## Trypanosoma cruzi Phosphoribosylpyrophosphate synthetase (TCDM_02885)

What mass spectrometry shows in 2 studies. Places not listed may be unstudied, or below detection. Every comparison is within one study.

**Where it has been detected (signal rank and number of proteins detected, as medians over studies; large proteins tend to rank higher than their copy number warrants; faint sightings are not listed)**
• cultured cells [rank 880 of 3400 (2 studies, 800 to 970)]
• cultured cells (Trypanosoma cruzi with Rattus norvegicus) [rank 1300 of 3100 (1 study)]

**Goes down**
• metacyclic trypomastigotes vs epimastigotes — Trypanosoma cruzi Sylvio X10 metacyclic trypomastigotes purified from culture vs Trypanosoma cruzi Sylvio X10 epimastigotes from axenic culture — 1.3x (n=4)
• amastigotes vs epimastigotes — Trypanosoma cruzi Sylvio X10 amastigotes purified from infected H9-C2 cardiomyocyte cultures vs Trypanosoma cruzi Sylvio X10 epimastigotes from axenic culture — 1.8x (n=4)
• cell-derived trypomastigotes vs epimastigotes — Trypanosoma cruzi Sylvio X10 cell culture-derived trypomastigotes from infected H9-C2 cardiomyocyte cultures vs Trypanosoma cruzi Sylvio X10 epimastigotes from axenic culture — 1.5x (n=4)